# GLYMA_10G246500 Cupin type-1 domain-containing protein in Glycine max [A0A0R0HYM3]

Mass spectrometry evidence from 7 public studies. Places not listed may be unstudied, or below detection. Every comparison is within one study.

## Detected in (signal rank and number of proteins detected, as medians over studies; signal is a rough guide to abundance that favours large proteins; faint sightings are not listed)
alternative protein food; #25 of 4300 (1 study)
tofu; #21 of 1300 (1 study)
seed; #30 of 1800 (2 studies, 30 to 31)
tempeh (microbial community with Glycine max); #26 of 1100 (1 study)
soy milk; #22 of 160 (1 study)
miso (microbial community with Glycine max); #62 of 1200 (1 study)
radicle; #920 of 3100 (1 study)

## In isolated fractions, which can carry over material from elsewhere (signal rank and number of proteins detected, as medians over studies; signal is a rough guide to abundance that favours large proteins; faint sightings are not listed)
seed, protein isolate; #14 of 220 (1 study)

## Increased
radicles of germinating soybean seeds; 50 mM CaCl2 vs water: 4.1× (n=3)